RAS like proto-oncogene A (RALA) in Canis lupus

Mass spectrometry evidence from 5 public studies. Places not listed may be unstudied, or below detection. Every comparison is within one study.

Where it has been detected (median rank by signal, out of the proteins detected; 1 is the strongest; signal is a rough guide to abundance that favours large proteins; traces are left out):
endothelial colony-forming cells  no. 340 of 7200 (1 study)

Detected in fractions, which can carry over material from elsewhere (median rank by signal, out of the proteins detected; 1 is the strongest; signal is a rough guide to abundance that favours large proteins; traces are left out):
dog uterine stromal cells, extracellular vesicles  no. 260 of 2200 (1 study)
distal colon, mucus  no. 1000 of 3600 (1 study)

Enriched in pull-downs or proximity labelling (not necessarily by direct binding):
claudin 15 pull-down vs GFP alone — anti-GFP pull-downs from MDCK-C7 cells expressing tagged human claudins or GFP — 2.4x (n=4)
claudin 18.1 pull-down vs GFP alone — anti-GFP pull-downs from MDCK-C7 cells expressing tagged human claudins or GFP — 2.1x (n=4)
Pals1-APEX2-EGFP with H2O2 (0 min) vs no-peroxide control — streptavidin pull-downs of APEX2 proximity-labelled proteins from MDCK-II cells — 6.9x (n=3)
Pals1-APEX2-EGFP (0 min) vs NES-APEX2 control — streptavidin pull-downs of APEX2 proximity-labelled proteins from MDCK-II cells — 9x (n=4)